# C4B63_52g137, CSD domain-containing protein, Trypanosoma cruzi

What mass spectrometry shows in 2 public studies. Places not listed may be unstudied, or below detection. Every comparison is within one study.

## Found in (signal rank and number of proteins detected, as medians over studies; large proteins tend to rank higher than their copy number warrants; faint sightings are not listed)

- cultured cells (Trypanosoma cruzi with Rattus norvegicus): rank 1400 of 3100 (1 study)
- cultured cells: rank 1400 of 3200 (1 study)
- trypomastigotes: rank 1600 of 2300 (1 study)

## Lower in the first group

- Trypanosoma cruzi Sylvio X10 metacyclic trypomastigotes purified from culture vs Trypanosoma cruzi Sylvio X10 epimastigotes from axenic culture | metacyclic trypomastigotes vs epimastigotes | 1.7× (n=4)
- Trypanosoma cruzi Sylvio X10 cell culture-derived trypomastigotes from infected H9-C2 cardiomyocyte cultures vs Trypanosoma cruzi Sylvio X10 epimastigotes from axenic culture | cell-derived trypomastigotes vs epimastigotes | 1.8× (n=4)